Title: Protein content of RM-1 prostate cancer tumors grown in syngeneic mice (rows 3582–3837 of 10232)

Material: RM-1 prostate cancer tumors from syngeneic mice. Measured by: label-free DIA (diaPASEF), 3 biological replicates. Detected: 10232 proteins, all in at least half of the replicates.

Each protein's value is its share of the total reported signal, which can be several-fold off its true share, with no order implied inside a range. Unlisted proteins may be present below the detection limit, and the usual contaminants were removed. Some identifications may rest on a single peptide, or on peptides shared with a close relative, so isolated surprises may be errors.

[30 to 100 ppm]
• Bckdha
• Neto1
• Sigmar1
• Tgfb1

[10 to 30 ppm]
• Abcb6
• Abcd1
• Abhd14b
• Ada
• Add2
• Afg2a
• Ago1
• Agpat3
• Agrn
• Ahcyl1
• Akt1
• Alg9
• Anapc5
• Apoc3
• Araf
• Arfgap3
• Arl2
• Atp2c1
• Atrx
• B4galt1
• Babam2
• Bcl7b
• Brd2
• Btrc
• C1d
• C1qb
• C4bpa
• Cbl
• Ccdc12
• Ccdc6
• Ccdc88a
• Ccdc93
• Cd1d1
• Cdk2ap1/Cdk2ap2
• Cdkal1
• Cenpe
• Chaf1a
• Chchd4
• Chmp3
• Clp1
• Cmtm7
• Commd5
• Coq7
• Coq8b
• Coro7
• Cpd
• Cryz
• Csnk2a2
• Czib
• Dars2
• Dbn1
• Dbr1
• Dctpp1
• Ddx10
• Ddx52
• Dennd4c
• Dnajc1
• Dph1
• Dpp9
• Drap1
• Dtd1
• Dvl2
• Dync2i1
• Ece1
• Ecsit
• Edc3
• Edf1
• Eefsec
• Egfr
• Ehmt2
• Elp4
• Emilin2
• Enoph1
• Evl
• Ext2
• Fah
• Fam91a1
• Fcho2
• Fhip2a
• Fkbp15
• Fnta
• Fntb
• Galc
• Gale
• Gcsh
• Gipc1
• Gle1
• Gng4
• Gopc
• Gpalpp1
• Gpt2
• Grk2
• Grn
• Gtf2a2
• Gtf2e1
• Hars2
• Hbs1l
• Hcfc2
• Hdac6
• Heatr5a
• Hmox1
• Igf1r
• Ikbkb
• Inpp1
• Ints5
• Ints7
• Ints8
• Ints9
• Itih1
• Kct2
• Kdm5c
• Kirrel1
• Kti12
• Lancl3
• Lin7a
• Loxl2
• Lpgat1
• Lrrc8a
• Lsm14a
• Ltbp1
• Lyrm4
• Lztfl1
• Maged1
• Malsu1
• Man2a2
• Mapk9
• Mbd2
• Mccc2
• Mdp1
• Me1
• Mecp2
• Mef2d
• Micu2
• Morc3
• Mospd2
• Mrpl30
• Mrpl32
• Mtatp6
• Mtmr3
• Mtpap
• Myo9b
• Ncald
• Ncam1
• Ndrg3
• Ndufaf1
• Necap1
• Nenf
• Nosip
• Nrf1
• Nub1
• Nudt4
• Obsl1
• Odr4
• Ogfod3
• Ormdl2
• Otud7a
• Otulin
• Pcyt1b
• Pex5
• Phf14
• Pi4kb
• Pik3r4
• Pip4k2c
• Plbd1
• Pold2
• Polg
• Ppcs
• Ppip5k2
• Ppp1r12b
• Ppp4r2
• Prcp
• Psmg1
• Ptges2
• Ptpn2
• Q9D937, Uncharacterized protein C11orf98 homolog
• Qdpr
• Rab8a
• Rbbp6
• Rbpj
• Reep1
• Rhob
• Rmdn1
• Rnf14
• Rnf2
• Rpap3
• Rpf1
• Rpl37
• Rpp38
• Rpp40
• Rras2
• Sardh
• Sbf1
• Scamp1
• Sdcbp
• Sec11c
• Selenbp1
• Serhl
• Setx
• Sh3bgrl2
• Sik3
• Slc12a2
• Slc12a7
• Slc25a51
• Slc35e1
• Slc44a1
• Slc44a2
• Snx4
• Specc1
• Srgap2
• Sugp1
• Syvn1
• Tapt1
• Tax1bp1
• Tbcc
• Tbk1
• Tjp2
• Tk1
• Tmem123
• Tmem131
• Tmem209
• Tmem263
• Tmod1
• Tnnc2
• Tor1aip2
• Tor1b
• Trabd
• Trappc5
• Trp53i11
• Tssc4
• Tst
• Txn2
• Txnl4a
• Ube2d1
• Ube2g2
• Ube3c
• Ube4a
• Ubr1
• Uck2
• Utp11
• Vcpip1
• Vps35l
• Vps36
• Vps39
• Washc1
• Wdhd1
• Wdr89
• Wfs1
• Ydjc
• Znf330
• Znf592
• Znf593
• Znf622